I79_013434 – Endoplasmic reticulum resident protein ERp44 in Cricetulus griseus [G3HRG8]

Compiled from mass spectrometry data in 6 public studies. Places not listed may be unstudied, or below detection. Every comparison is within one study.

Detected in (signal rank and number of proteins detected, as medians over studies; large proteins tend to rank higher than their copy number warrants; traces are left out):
  CHO-K1GS cells	rank 560 of 4700 (1 study)
  CHO-K1 cells	rank 580 of 3000 (5 studies, 330 to 830)

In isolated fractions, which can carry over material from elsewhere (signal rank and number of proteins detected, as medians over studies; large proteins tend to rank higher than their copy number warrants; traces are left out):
  CHO cells, subcellular fractions pooled	rank 410 of 4600 (1 study)

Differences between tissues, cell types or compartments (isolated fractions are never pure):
  Cricetulus griseus CHO-K1 cells; small extracellular vesicles vs microvesicles, late death phase: quantified only in EV late death (n=2)
  Cricetulus griseus CHO-K1 cells; small extracellular vesicles vs soluble host cell protein, late death phase: quantified only in EV late death (n=2)